## ATP-dependent 6-phosphofructokinase (PFKL), Gallus gallus [F1NKB6]

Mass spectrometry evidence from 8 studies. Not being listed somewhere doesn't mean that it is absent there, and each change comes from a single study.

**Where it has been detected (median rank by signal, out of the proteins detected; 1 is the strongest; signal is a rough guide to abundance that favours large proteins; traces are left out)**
• liver: rank 490 of 3300 (2 studies, 410 to 570)
• brain: rank 810 of 6300 (1 study)
• breast muscle: rank 260 of 400 (1 study)
• midbrain: rank 1700 of 5800 (1 study)
• embryonic fibroblasts: rank 1300 of 2300 (1 study)
• DT40 cells: rank 2200 of 6100 (1 study)
• bursa of Fabricius (Gallus gallus with Reticuloendotheliosis virus): rank 2100 of 5600 (1 study)